Proteins of the hippocampus in aged, unirradiated female C57BL/6 mice [1-461 of 2308]

Hippocampi were microdissected from the right hemisphere of 24-month-old female C57BL/6 mice and lysed whole for label-free proteomics. These animals are the sham-exposed (0 Gy) controls in a study of the long-term effects of low-dose ionizing radiation on the brain. The hippocampus is a grey-matter region central to learning and memory, but it is bordered and crossed by myelinated fibre tracts.

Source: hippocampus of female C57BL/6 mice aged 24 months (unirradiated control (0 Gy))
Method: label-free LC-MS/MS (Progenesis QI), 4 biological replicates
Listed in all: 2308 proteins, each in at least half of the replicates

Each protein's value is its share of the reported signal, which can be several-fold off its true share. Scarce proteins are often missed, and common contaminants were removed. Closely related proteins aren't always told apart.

Plp1, Myelin proteolipid protein | 6.5%
Mbp, Myelin basic protein | 2.6%
Atp1a3, Sodium/potassium-transporting ATPase subunit alpha-3 | 2.3%
Atp5f1b, ATP synthase F(1) complex catalytic subunit beta, mitochondrial | 2.2%
Dpysl2, Dihydropyrimidinase-related protein 2 | 2.1%
Ckb, Creatine kinase B-type | 1.9%
Atp5f1a, ATP synthase F(1) complex subunit alpha, mitochondrial | 1.5%
Gapdh, Glyceraldehyde-3-phosphate dehydrogenase | 1.4%
Cltc, MGI Symbol | 1.4%
Aco2, Aconitate hydratase, mitochondrial | 1.2%
Aldoa, Fructose-bisphosphate aldolase A | 1.2%
Mdh2, Malate dehydrogenase, mitochondrial | 1.1%
Atp1b1, Sodium/potassium-transporting ATPase subunit beta-1 | 1.1%
Ywhaz, 14-3-3 protein zeta/delta | 1.1%
Eno1, Alpha-enolase | 1%
Syn1, Synapsin-1 | 1%
Nsf, Vesicle-fusing ATPase | 1%
Cnp, 2',3'-cyclic-nucleotide 3'-phosphodiesterase | 0.91%
Actb/Actg1, Actin, cytoplasmic 1 | 0.84%
Hspa8/Hspa1l, Heat shock cognate 71 kDa protein | 0.81%
Mdh1, Malate dehydrogenase, cytoplasmic | 0.78%
Ywhae, 14-3-3 protein epsilon | 0.71%
Atp1a2/Atp4a/Mrpl3/…, Sodium/potassium-transporting ATPase subunit alpha-2 | 0.68%
Pgk1/Pgk2, Phosphoglycerate kinase 1 | 0.66%
Tpi1, Triosephosphate isomerase | 0.65%
Eno2, Gamma-enolase | 0.63%
Got2, Aspartate aminotransferase, mitochondrial | 0.6%
Gpi, Glucose-6-phosphate isomerase | 0.6%
Hk1/Hk3, Hexokinase-1 | 0.58%
Actc1/Acta1/Acta2/…, Actin, alpha cardiac muscle 1 | 0.55%
Vdac1, Non-selective voltage-gated ion channel VDAC1 | 0.52%
Atp6v1b2/Atp6v1b1, V-type proton ATPase subunit B, brain isoform | 0.51%
Ahnak, MGI Symbol | 0.51%
Glud1, Glutamate dehydrogenase 1, mitochondrial | 0.49%
Atp6v1a, V-type proton ATPase catalytic subunit A | 0.49%
Glul, Glutamine synthetase | 0.48%
Pgam1, Phosphoglycerate mutase 1 | 0.48%
Gnao1, Guanine nucleotide-binding protein G(o) subunit alpha | 0.47%
Ldhb, L-lactate dehydrogenase B chain | 0.47%
Stx1b, Syntaxin-1B | 0.46%
Atp1a1, Sodium/potassium-transporting ATPase subunit alpha-1 | 0.45%
Hsp90aa1, Heat shock protein HSP 90-alpha | 0.44%
Basp1, Brain acid soluble protein 1 | 0.43%
Ca2, Carbonic anhydrase 2 | 0.42%
Ppia/Ppih/Ppic, Peptidyl-prolyl cis-trans isomerase A | 0.41%
Gpm6a, Neuronal membrane glycoprotein M6-a | 0.41%
Aldoc, Fructose-bisphosphate aldolase C | 0.41%
Got1, Aspartate aminotransferase, cytoplasmic | 0.41%
Abat, 4-aminobutyrate aminotransferase, mitochondrial | 0.39%
Hspd1, 60 kDa heat shock protein, mitochondrial | 0.38%
Syp, Synaptophysin | 0.38%
Uchl1, Ubiquitin carboxyl-terminal hydrolase isozyme L1 | 0.37%
Sptbn1, Spectrin beta chain, non-erythrocytic 1 | 0.36%
Ywhag/Sfn, 14-3-3 protein gamma | 0.36%
Map2, Microtubule-associated protein 2 | 0.35%
Gdi1, Rab GDP dissociation inhibitor alpha | 0.35%
Uqcrc1/Pmpcb, Cytochrome b-c1 complex subunit 1, mitochondrial | 0.34%
Slc25a4/Slc25a31, ADP/ATP translocase 1 | 0.34%
Ckmt1/Ckmt2, Creatine kinase U-type, mitochondrial | 0.32%
Uqcrc2, Cytochrome b-c1 complex subunit 2, mitochondrial | 0.31%
Rab3a, Ras-related protein Rab-3A | 0.3%
Cntn1, Contactin-1 | 0.3%
Atp1b2, Sodium/potassium-transporting ATPase subunit beta-2 | 0.29%
Ywhab, 14-3-3 protein beta/alpha | 0.27%
Slc25a3, Solute carrier family 25 member 3 | 0.25%
Atp6v0a1/Atp6v0a2, V-type proton ATPase 116 kDa subunit a 1 | 0.25%
Ldha/Ldhc, L-lactate dehydrogenase A chain | 0.25%
Hsp90ab1, Heat shock protein HSP 90-beta | 0.24%
Sept7, MGI Symbol | 0.23%
Prdx6, MGI Symbol | 0.23%
Pacsin1, Protein kinase C and casein kinase substrate in neurons protein 1 | 0.22%
Idh3a, Isocitrate dehydrogenase [NAD] subunit alpha, mitochondrial | 0.22%
Atp5c1, MGI Symbol | 0.22%
Gls/Gls2, Glutaminase kidney isoform, mitochondrial | 0.21%
Pygb, Glycogen phosphorylase, brain form | 0.21%
Cfl1, MGI Symbol | 0.21%
Uba1/Uba1y, Ubiquitin-like modifier-activating enzyme 1 | 0.2%
Mtco2, Cytochrome c oxidase subunit 2 | 0.2%
Syt1, Synaptotagmin-1 | 0.2%
Sucla2, Succinate--CoA ligase [ADP-forming] subunit beta, mitochondrial | 0.2%
Ywhah, 14-3-3 protein eta | 0.2%
Mog, MGI Symbol | 0.2%
Slc1a3, Excitatory amino acid transporter 1 | 0.2%
Prdx5, Peroxiredoxin-5, mitochondrial | 0.2%
Slc25a12/Slc25a13, Electrogenic aspartate/glutamate antiporter SLC25A12, mitochondrial | 0.2%
Cs, Citrate synthase, mitochondrial | 0.2%
Rps27a/Ubb, Ubiquitin-ribosomal protein eS31 fusion protein | 0.19%
Vamp2/Vamp3, Vesicle-associated membrane protein 2 | 0.19%
Napb, Beta-soluble NSF attachment protein | 0.19%
Pdhb, Pyruvate dehydrogenase E1 component subunit beta, mitochondrial | 0.19%
Ndufs1, NADH-ubiquinone oxidoreductase 75 kDa subunit, mitochondrial | 0.18%
Tppp, Tubulin polymerization-promoting protein | 0.18%
Tkt, Transketolase | 0.18%
Vcp/Katnal2, Transitional endoplasmic reticulum ATPase | 0.18%
Gpd2, Glycerol-3-phosphate dehydrogenase, mitochondrial | 0.18%
Snap91, MGI Symbol | 0.18%
Prdx2, Peroxiredoxin-2 | 0.18%
Sv2a, Synaptic vesicle glycoprotein 2A | 0.17%
Sh3gl2, Endophilin-A1 | 0.17%
Sirt2, NAD-dependent protein deacetylase sirtuin-2 | 0.17%
Gstm1, Glutathione S-transferase Mu 1 | 0.17%
Ncdn, Neurochondrin | 0.17%
Atp5pb, ATP synthase peripheral stalk subunit b, mitochondrial | 0.17%
Marcks, Myristoylated alanine-rich C-kinase substrate | 0.17%
Dync1h1, Cytoplasmic dynein 1 heavy chain 1 | 0.16%
Tnr, Tenascin-R | 0.16%
Pdha1, Pyruvate dehydrogenase E1 component subunit alpha, somatic form, mitochondrial | 0.16%
Vdac2, Non-selective voltage-gated ion channel VDAC2 | 0.16%
Atp2b1, Plasma membrane calcium-transporting ATPase 1 | 0.16%
Slc25a5, ADP/ATP translocase 2 | 0.16%
Idh3b, MGI Symbol | 0.16%
Atp2a2, Sarcoplasmic/endoplasmic reticulum calcium ATPase 2 | 0.16%
ENSMUSP00000031931 | 0.16%
Atp6v0d1, V-type proton ATPase subunit d 1 | 0.16%
Mag, Myelin-associated glycoprotein | 0.16%
Hspa4, MGI Symbol | 0.16%
Cox4i1, Cytochrome c oxidase subunit 4 isoform 1, mitochondrial | 0.16%
Ap2b1, AP-2 complex subunit beta | 0.16%
Arhgdia, Rho GDP-dissociation inhibitor 1 | 0.15%
Dlat, Dihydrolipoyllysine-residue acetyltransferase component of pyruvate dehydrogenase complex, mitochondrial | 0.15%
Synj2, Synaptojanin-2 | 0.15%
Cd81, CD81 antigen | 0.15%
Atp6v1e1/Atp6v1e2, V-type proton ATPase subunit E 1 | 0.15%
Canx, Calnexin | 0.15%
Slc6a11/Slc6a6, Sodium- and chloride-dependent GABA transporter 3 | 0.15%
Gstp1/Gstp2, Glutathione S-transferase P 1 | 0.15%
Atp5pd, ATP synthase peripheral stalk subunit d, mitochondrial | 0.15%
Calr, Calreticulin | 0.15%
Ndufa4, MGI Symbol | 0.14%
Amph, Amphiphysin | 0.14%
Eef2, Elongation factor 2 | 0.14%
Vsnl1, Visinin-like protein 1 | 0.14%
Cyc1, Cytochrome c1, heme protein, mitochondrial | 0.14%
Sdha, Succinate dehydrogenase [ubiquinone] flavoprotein subunit, mitochondrial | 0.14%
Hspa12a/Hspa12b, Heat shock 70 kDa protein 12A | 0.14%
Pebp1, Phosphatidylethanolamine-binding protein 1 | 0.14%
Cldn11, Claudin-11 | 0.14%
Gdi2, Rab GDP dissociation inhibitor beta | 0.13%
Fh, Fumarate hydratase, mitochondrial | 0.13%
Gnb1, Guanine nucleotide-binding protein G(I)/G(S)/G(T) subunit beta-1 | 0.13%
Map6, Microtubule-associated protein 6 | 0.13%
Aldh5a1, Succinate-semialdehyde dehydrogenase, mitochondrial | 0.13%
Hspa9, Stress-70 protein, mitochondrial | 0.13%
Gfap, Glial fibrillary acidic protein | 0.13%
Thy1, Thy-1 membrane glycoprotein | 0.13%
Tubb2a, Tubulin beta-2A chain | 0.13%
Oxct1, Succinyl-CoA:3-ketoacid coenzyme A transferase 1, mitochondrial | 0.13%
Tuba4a, MGI Symbol | 0.13%
Crym, Ketimine reductase mu-crystallin | 0.13%
Atp6v1c1/Atp6v1c2, V-type proton ATPase subunit C 1 | 0.13%
Sv2b, Synaptic vesicle glycoprotein 2B | 0.13%
Bcan, Brevican core protein | 0.13%
Camkv, CaM kinase-like vesicle-associated protein | 0.13%
Cox6c, Cytochrome c oxidase subunit 6C | 0.13%
Gap43, Neuromodulin | 0.13%
Ap2m1, AP-2 complex subunit mu | 0.13%
Pfkm, ATP-dependent 6-phosphofructokinase, muscle type | 0.13%
Ppp3r1, Calcineurin subunit B type 1 | 0.13%
Sod2, Superoxide dismutase [Mn], mitochondrial | 0.12%
Tubb4a, Tubulin beta-4A chain | 0.12%
Ap2a1, MGI Symbol | 0.12%
Ndrg2, Protein NDRG2 | 0.12%
Qdpr, Dihydropteridine reductase | 0.12%
Bin1, Myc box-dependent-interacting protein 1 | 0.12%
Prdx1, Peroxiredoxin-1 | 0.12%
Map1a, MGI Symbol | 0.12%
Syngr1, Synaptogyrin-1 | 0.12%
Acat1, Acetyl-CoA acetyltransferase, mitochondrial | 0.12%
Vdac3, Non-selective voltage-gated ion channel VDAC3 | 0.12%
Ap2a2, AP-2 complex subunit alpha-2 | 0.12%
Epb41l3, Band 4.1-like protein 3 | 0.11%
Hspa5, Endoplasmic reticulum chaperone BiP | 0.11%
Stx1a, Syntaxin-1A | 0.11%
Gda, Guanine deaminase | 0.11%
Slc17a7/Slc17a8/Slc17a1, Vesicular glutamate transporter 1 | 0.11%
Pdia3, Protein disulfide-isomerase A3 | 0.11%
Actr2/Csn3, Actin-related protein 2 | 0.11%
Agk, Acylglycerol kinase, mitochondrial | 0.11%
Septin5, Septin-5 | 0.11%
Ndufv1, NADH dehydrogenase [ubiquinone] flavoprotein 1, mitochondrial | 0.11%
Tubb3, Tubulin beta-3 chain | 0.11%
Cox7a2, Cytochrome c oxidase subunit 7A2, mitochondrial | 0.11%
Cpne6, Copine-6 | 0.11%
Tagln3, Transgelin-3 | 0.1%
Acot7, Cytosolic acyl coenzyme A thioester hydrolase | 0.1%
Cisd1, CDGSH iron-sulfur domain-containing protein 1 | 0.1%
Hsp90b1, Endoplasmin | 0.1%
Prkcg, Protein kinase C gamma type | 0.097%
Pgm1/Pgm5, Phosphoglucomutase-1 | 0.096%
Dld, Dihydrolipoyl dehydrogenase, mitochondrial | 0.096%
Rtn4, Reticulon-4 | 0.096%
Fscn1, Fascin | 0.095%
Wdr1, WD repeat-containing protein 1 | 0.095%
Ptprz1, Receptor-type tyrosine-protein phosphatase zeta | 0.094%
Immt, MICOS complex subunit Mic60 | 0.094%
Atp5po, ATP synthase peripheral stalk subunit OSCP, mitochondrial | 0.094%
Apoe, Apolipoprotein E | 0.094%
Pkm, Pyruvate kinase PKM | 0.093%
Csrp1/Csrp3, Cysteine and glycine-rich protein 1 | 0.093%
Slc12a5/B4galt5, Solute carrier family 12 member 5 | 0.092%
Camk2a/Map3k4, Calcium/calmodulin-dependent protein kinase type II subunit alpha | 0.089%
Fasn, Fatty acid synthase | 0.089%
Atp6v1h, V-type proton ATPase subunit H | 0.088%
Pfn1, Profilin-1 | 0.088%
Suclg1, Succinate--CoA ligase [ADP/GDP-forming] subunit alpha, mitochondrial | 0.087%
Pfkp, MGI Symbol | 0.086%
Rab7a, Ras-related protein Rab-7a | 0.086%
Park7, Parkinson disease protein 7 homolog | 0.085%
Ran/Rasl2-9, GTP-binding nuclear protein Ran | 0.085%
Ndufa10, NADH dehydrogenase [ubiquinone] 1 alpha subcomplex subunit 10, mitochondrial | 0.084%
Cap1, Adenylyl cyclase-associated protein 1 | 0.083%
Pdgfra, Platelet-derived growth factor receptor alpha | 0.083%
Slc25a22, Mitochondrial glutamate carrier 1 | 0.082%
Pcx, MGI Symbol | 0.082%
Npepps, Puromycin-sensitive aminopeptidase | 0.08%
Slc3a2, Amino acid transporter heavy chain SLC3A2 | 0.079%
Coro1a, Coronin-1A | 0.079%
Idh3g, Isocitrate dehydrogenase [NAD] subunit gamma 1, mitochondrial | 0.079%
Igsf8, MGI Symbol | 0.078%
Atp5me, ATP synthase F(0) complex subunit e, mitochondrial | 0.078%
Cand1, Cullin-associated NEDD8-dissociated protein 1 | 0.078%
Snca, Alpha-synuclein | 0.078%
Hpca, Neuron-specific calcium-binding protein hippocalcin | 0.076%
Cct8, T-complex protein 1 subunit theta | 0.075%
Slc8a2, Sodium/calcium exchanger 2 | 0.075%
Phgdh, D-3-phosphoglycerate dehydrogenase | 0.075%
Ndufs2, NADH dehydrogenase [ubiquinone] iron-sulfur protein 2, mitochondrial | 0.074%
Stip1, Stress-induced-phosphoprotein 1 | 0.074%
Rac1/Rac3/Rac2, Ras-related C3 botulinum toxin substrate 1 | 0.072%
Cend1, Cell cycle exit and neuronal differentiation protein 1 | 0.072%
Gstm5, Glutathione S-transferase Mu 5 | 0.071%
Anxa5, Annexin A5 | 0.071%
Atp11b, Phospholipid-transporting ATPase IF | 0.071%
Cycs, Cytochrome c, somatic | 0.071%
Pfn2, Profilin-2 | 0.071%
Map1b, Microtubule-associated protein 1B | 0.071%
Uqcrfs1, Cytochrome b-c1 complex subunit Rieske, mitochondrial | 0.07%
Septin3, Neuronal-specific septin-3 | 0.07%
Cndp2, Cytosolic non-specific dipeptidase | 0.07%
Tufm, Elongation factor Tu, mitochondrial | 0.07%
Nt5c2, MGI Symbol | 0.069%
Ogdhl, MGI Symbol | 0.069%
Actr3, Actin-related protein 3 | 0.068%
Cox6b1, Cytochrome c oxidase subunit 6B1 | 0.067%
Prkcb/Prkch, Protein kinase C beta type | 0.067%
Ncan, MGI Symbol | 0.067%
Hspe1, 10 kDa heat shock protein, mitochondrial | 0.067%
Ndufs3, NADH dehydrogenase [ubiquinone] iron-sulfur protein 3, mitochondrial | 0.066%
Eef1a1, Elongation factor 1-alpha 1 | 0.066%
Ddah1, N(G),N(G)-dimethylarginine dimethylaminohydrolase 1 | 0.066%
Eef1a2, Elongation factor 1-alpha 2 | 0.065%
Otub1, Ubiquitin thioesterase OTUB1 | 0.064%
Hspa4l, Heat shock 70 kDa protein 4L | 0.064%
Ppp2r1a, Serine/threonine-protein phosphatase 2A 65 kDa regulatory subunit A alpha isoform | 0.064%
Gatd3, Glutamine amidotransferase-like class 1 domain-containing protein 3, mitochondrial | 0.064%
Dpysl5, Dihydropyrimidinase-related protein 5 | 0.063%
Cotl1, Coactosin-like protein | 0.063%
Lsamp, Limbic system-associated membrane protein | 0.063%
Cadm2, Cell adhesion molecule 2 | 0.063%
Cbr1, Carbonyl reductase [NADPH] 1 | 0.063%
Dlst, Dihydrolipoyllysine-residue succinyltransferase component of 2-oxoglutarate dehydrogenase complex, mitochondrial | 0.063%
Vps35, Vacuolar protein sorting-associated protein 35 | 0.063%
Atp6v1d, V-type proton ATPase subunit D | 0.062%
Taldo1, Transaldolase | 0.062%
Pgrmc1, Membrane-associated progesterone receptor component 1 | 0.06%
Phb1, Prohibitin 1 | 0.06%
Phb2, Prohibitin-2 | 0.06%
Add2, Beta-adducin | 0.06%
Rap1gds1, Rap1 GTPase-GDP dissociation stimulator 1 | 0.06%
Hapln1, Hyaluronan and proteoglycan link protein 1 | 0.059%
Opa1, Dynamin-like GTPase OPA1, mitochondrial | 0.059%
Pafah1b1, Platelet-activating factor acetylhydrolase IB subunit beta | 0.059%
Etfb, Electron transfer flavoprotein subunit beta | 0.059%
Aak1, AP2-associated protein kinase 1 | 0.059%
Ndufa9, MGI Symbol | 0.058%
Napa, Alpha-soluble NSF attachment protein | 0.057%
Capza2, F-actin-capping protein subunit alpha-2 | 0.057%
Aldh1l1/Aldh1l2, Cytosolic 10-formyltetrahydrofolate dehydrogenase | 0.056%
Cadm3, MGI Symbol | 0.056%
Usp5, Ubiquitin carboxyl-terminal hydrolase 5 | 0.056%
Ap1b1, AP-1 complex subunit beta-1 | 0.056%
Septin11, Septin-11 | 0.055%
Scrn1, Secernin-1 | 0.055%
Letm1, Mitochondrial proton/calcium exchanger protein | 0.055%
Fkbp1a, Peptidyl-prolyl cis-trans isomerase FKBP1A | 0.055%
Gnaq, Guanine nucleotide-binding protein G(q) subunit alpha | 0.055%
Cyrib, CYFIP-related Rac1 interactor B | 0.054%
Aldh6a1, Methylmalonate-semialdehyde/malonate-semialdehyde dehydrogenase [acylating], mitochondrial | 0.054%
Rab33b, Ras-related protein Rab-33B | 0.054%
Psat1, Phosphoserine aminotransferase | 0.054%
Rab10, Ras-related protein Rab-10 | 0.053%
Acadl, MGI Symbol | 0.052%
Icam5, Intercellular adhesion molecule 5 | 0.052%
Prrt2, Proline-rich transmembrane protein 2 | 0.052%
Cap2, Adenylyl cyclase-associated protein 2 | 0.052%
Ncald, Neurocalcin-delta | 0.051%
Cct4, MGI Symbol | 0.051%
Ap2s1, AP-2 complex subunit sigma | 0.051%
Hpcal4, Hippocalcin-like protein 4 | 0.051%
Dpysl3, Dihydropyrimidinase-related protein 3 | 0.051%
Septin4, Septin-4 | 0.051%
Nrcam, Neuronal cell adhesion molecule | 0.051%
Napg, Gamma-soluble NSF attachment protein | 0.05%
Bsg, Basigin | 0.05%
Epb41l2, Band 4.1-like protein 2 | 0.05%
Mapt, Microtubule-associated protein tau | 0.05%
Ncam1, MGI Symbol | 0.05%
Cct2, T-complex protein 1 subunit beta | 0.049%
Hsph1, Heat shock protein 105 kDa | 0.049%
Uqcrb, MGI Symbol | 0.049%
Dmxl2, DmX-like protein 2 | 0.049%
Syngr3, Synaptogyrin-3 | 0.049%
Vcan, MGI Symbol | 0.049%
Nckap1/Nckap1l, Nck-associated protein 1 | 0.049%
Slc25a11, Mitochondrial 2-oxoglutarate/malate carrier protein | 0.048%
Map2k1, Dual specificity mitogen-activated protein kinase kinase 1 | 0.048%
Cct7, T-complex protein 1 subunit eta | 0.048%
Hnrnpa2b1, Heterogeneous nuclear ribonucleoproteins A2/B1 | 0.048%
Tomm70, Mitochondrial import receptor subunit TOM70 | 0.048%
Gng2, Guanine nucleotide-binding protein G(I)/G(S)/G(O) subunit gamma-2 | 0.048%
Ube2n/Ube2t, Ubiquitin-conjugating enzyme E2 N | 0.047%
Rab2a, Ras-related protein Rab-2A | 0.047%
Actbl2, Beta-actin-like protein 2 | 0.047%
Cct5, T-complex protein 1 subunit epsilon | 0.047%
Cplx2, Complexin-2 | 0.047%
Nipsnap1, Protein NipSnap homolog 1 | 0.047%
Rab3c, Ras-related protein Rab-3C | 0.047%
Ctsd, MGI Symbol | 0.047%
Hprt1, Hypoxanthine-guanine phosphoribosyltransferase | 0.046%
Lap3, Cytosol aminopeptidase | 0.046%
Atp6v1g2, V-type proton ATPase subunit G 2 | 0.046%
Ndufb8, NADH dehydrogenase [ubiquinone] 1 beta subcomplex subunit 8, mitochondrial | 0.046%
Acly, ATP-citrate synthase | 0.045%
Scamp1, Secretory carrier-associated membrane protein 1 | 0.045%
Dnajc5, DnaJ homolog subfamily C member 5 | 0.045%
Pitpna, Phosphatidylinositol transfer protein alpha isoform | 0.045%
St13, MGI Symbol | 0.045%
Hapln2, Hyaluronan and proteoglycan link protein 2 | 0.044%
Phf24, PHD finger protein 24 | 0.044%
Sptbn2, MGI Symbol | 0.044%
Syn2, Synapsin-2 | 0.044%
Aldh2/Aldh1a2, Aldehyde dehydrogenase, mitochondrial | 0.044%
Atp5mk, ATP synthase F(0) complex subunit k, mitochondrial | 0.044%
Cyb5b, Cytochrome b5 type B | 0.044%
Rab14, Ras-related protein Rab-14 | 0.044%
Dnajc6, Auxilin | 0.043%
Pdxp, Chronophin | 0.043%
Dpp6, A-type potassium channel modulatory protein DPP6 | 0.043%
Tcp1, T-complex protein 1 subunit alpha | 0.043%
Impa1, MGI Symbol | 0.043%
Ndufc2, NADH dehydrogenase [ubiquinone] 1 subunit C2 | 0.042%
Sfxn5, Sideroflexin-5 | 0.042%
Pygm, Glycogen phosphorylase, muscle form | 0.042%
Nptn, Neuroplastin | 0.042%
Pura, Transcriptional activator protein Pur-alpha | 0.041%
Rph3a, Rabphilin-3A | 0.041%
Ndufs4, MGI Symbol | 0.041%
Acsl6, Long-chain-fatty-acid--CoA ligase 6 | 0.041%
Atp8a1, Phospholipid-transporting ATPase IA | 0.04%
Snap25/Snap23, Synaptosomal-associated protein 25 | 0.04%
Synrg/Cwc27, Synergin gamma | 0.04%
Ak1, Adenylate kinase isoenzyme 1 | 0.04%
Cnrip1, CB1 cannabinoid receptor-interacting protein 1 | 0.039%
Etfa, Electron transfer flavoprotein subunit alpha, mitochondrial | 0.039%
Cpe, Carboxypeptidase E | 0.039%
Scamp5, Secretory carrier-associated membrane protein 5 | 0.039%
Cd47, Leukocyte surface antigen CD47 | 0.039%
Inpp5a, Inositol polyphosphate-5-phosphatase A | 0.039%
Prkar2b, cAMP-dependent protein kinase type II-beta regulatory subunit | 0.039%
Mapk8ip3, C-Jun-amino-terminal kinase-interacting protein 3 | 0.039%
Cadm1, Cell adhesion molecule 1 | 0.039%
Aldh7a1, Alpha-aminoadipic semialdehyde dehydrogenase | 0.039%
Hadha, Trifunctional enzyme subunit alpha, mitochondrial | 0.039%
Glo1, MGI Symbol | 0.038%
Rtn1, Reticulon-1 | 0.038%
Ly6h, Lymphocyte antigen 6H | 0.038%
Dstn, Destrin | 0.038%
Omg, MGI Symbol | 0.038%
Atp5mg, ATP synthase F(0) complex subunit g, mitochondrial | 0.037%
Idh1, Isocitrate dehydrogenase [NADP] cytoplasmic | 0.037%
Slc32a1/Purg, Vesicular inhibitory amino acid transporter | 0.037%
Arpc4, Actin-related protein 2/3 complex subunit 4 | 0.037%
Ndufs7, NADH dehydrogenase [ubiquinone] iron-sulfur protein 7, mitochondrial | 0.037%
Prdx3, Thioredoxin-dependent peroxide reductase, mitochondrial | 0.037%
Mapre3, Microtubule-associated protein RP/EB family member 3 | 0.037%
Slc35c2, Solute carrier family 35 member C2 | 0.037%
Glod4, Glyoxalase domain-containing protein 4 | 0.037%
Acsbg1, Long-chain-fatty-acid--CoA ligase ACSBG1 | 0.036%
Tspan2, Tetraspanin-2 | 0.036%
Pfkl, ATP-dependent 6-phosphofructokinase, liver type | 0.036%
Tmpo, Lamina-associated polypeptide 2, isoforms beta/delta/epsilon/gamma | 0.036%
Rhoa/Rhoc, Transforming protein RhoA | 0.036%
Dpysl4, MGI Symbol | 0.036%
Kpnb1, Importin subunit beta-1 | 0.036%
Phyhip, Phytanoyl-CoA hydroxylase-interacting protein | 0.036%
Plcb1/Plcb2, 1-phosphatidylinositol 4,5-bisphosphate phosphodiesterase beta-1 | 0.036%
Pde1b, Dual specificity calcium/calmodulin-dependent 3',5'-cyclic nucleotide phosphodiesterase 1B | 0.035%
Sncb, Beta-synuclein | 0.035%
Asrgl1, Isoaspartyl peptidase/L-asparaginase | 0.035%
Calb2, Calretinin | 0.035%
Gnai1/Gnat1, Guanine nucleotide-binding protein G(i) subunit alpha-1 | 0.034%
Ndufa12, NADH dehydrogenase [ubiquinone] 1 alpha subcomplex subunit 12 | 0.034%
Pgm2l1, Glucose 1,6-bisphosphate synthase | 0.034%
Slc2a3, Solute carrier family 2, facilitated glucose transporter member 3 | 0.034%
Palm, Paralemmin-1 | 0.034%
Ndufa8, NADH dehydrogenase [ubiquinone] 1 alpha subcomplex subunit 8 | 0.034%
Nme2, Nucleoside diphosphate kinase B | 0.033%
Tubb5, Tubulin beta-5 chain | 0.033%
Slc1a4, Neutral amino acid transporter A | 0.033%
Necap1/Necap2, Adaptin ear-binding coat-associated protein 1 | 0.033%
Psap, MGI Symbol | 0.033%
Ndufb3, NADH dehydrogenase [ubiquinone] 1 beta subcomplex subunit 3 | 0.033%
Clic4, Chloride intracellular channel protein 4 | 0.033%
P4hb, Protein disulfide-isomerase | 0.033%
Calb1, Calbindin | 0.033%
Gnai2, Guanine nucleotide-binding protein G(i) subunit alpha-2 | 0.033%
Arpc1a/Arpc1b, Actin-related protein 2/3 complex subunit 1A | 0.033%
Reep5, MGI Symbol | 0.032%
Acot13, Acyl-coenzyme A thioesterase 13 | 0.032%
Idh2, Isocitrate dehydrogenase [NADP], mitochondrial | 0.032%
Me3, NADP-dependent malic enzyme, mitochondrial | 0.032%
H2bc4/H2bc1/H2bu2, Histone H2B type 1-C/E/G | 0.032%
Phyhipl, Phytanoyl-CoA hydroxylase-interacting protein-like | 0.032%
Vat1, Synaptic vesicle membrane protein VAT-1 homolog | 0.031%
Pdhx, Pyruvate dehydrogenase protein X component, mitochondrial | 0.031%
Tbc1d8b, TBC1 domain family member 8B | 0.031%
Gsta4/Gsta3, Glutathione S-transferase A4 | 0.031%
Rtn1, MGI Symbol | 0.031%
Ndufv2, NADH dehydrogenase [ubiquinone] flavoprotein 2, mitochondrial | 0.031%
Efhd1, EF-hand domain-containing protein D1 | 0.031%
Gpd1l, Glycerol-3-phosphate dehydrogenase 1-like protein | 0.031%
Gpd1, Glycerol-3-phosphate dehydrogenase [NAD(+)], cytoplasmic | 0.031%
Gbas, MGI Symbol | 0.031%
Lasp1, LIM and SH3 domain protein 1 | 0.031%
Nefl, Neurofilament light polypeptide | 0.03%
Sfxn3, Sideroflexin-3 | 0.03%
Lta4h, Leukotriene A-4 hydrolase | 0.03%
Camk2b, MGI Symbol | 0.03%
Prkce, Protein kinase C epsilon type | 0.03%
Ppid, Peptidyl-prolyl cis-trans isomerase D | 0.03%
Eef1g, Elongation factor 1-gamma | 0.03%
Ndufb10, NADH dehydrogenase [ubiquinone] 1 beta subcomplex subunit 10 | 0.029%
Spr, MGI Symbol | 0.029%
Aars1, Alanine--tRNA ligase, cytoplasmic | 0.029%
Slc6a1, Sodium- and chloride-dependent GABA transporter 1 | 0.029%
Psma1, Proteasome subunit alpha type-1 | 0.029%
Atp5j2, MGI Symbol | 0.029%
Akap5, MGI Symbol | 0.029%
Ppp1r7, Protein phosphatase 1 regulatory subunit 7 | 0.029%
Mtch2, Mitochondrial carrier homolog 2 | 0.029%
Echs1, Enoyl-CoA hydratase, mitochondrial | 0.028%
Rpsa, Small ribosomal subunit protein uS2 | 0.028%
Gucy1a1, Guanylate cyclase soluble subunit alpha-1 | 0.028%
Ndufa3, NADH dehydrogenase [ubiquinone] 1 alpha subcomplex subunit 3 | 0.028%
Hepacam, Hepatic and glial cell adhesion molecule | 0.028%
Pcbp1, Poly(rC)-binding protein 1 | 0.028%
Nsfl1c, NSFL1 cofactor p47 | 0.028%
Ptpa, Serine/threonine-protein phosphatase 2A activator | 0.028%
Ndufa7, NADH dehydrogenase [ubiquinone] 1 alpha subcomplex subunit 7 | 0.028%
Gltp, Glycolipid transfer protein | 0.028%
Ppa1, Inorganic pyrophosphatase | 0.028%

The myelin proteins PLP1 and MBP lead the list, and CNP is also abundant, which shows that white matter was included in the dissection. Neuronal and synaptic proteins (the Na/K-ATPase alpha-3 subunit, DPYSL2, synapsin-1, NSF, syntaxin-1B) follow closely, along with creatine kinase B, glycolytic enzymes and mitochondrial ATP synthase, as expected for energy-hungry nervous tissue. The alpha-actin entry most likely reflects peptides shared with the cytoplasmic actins.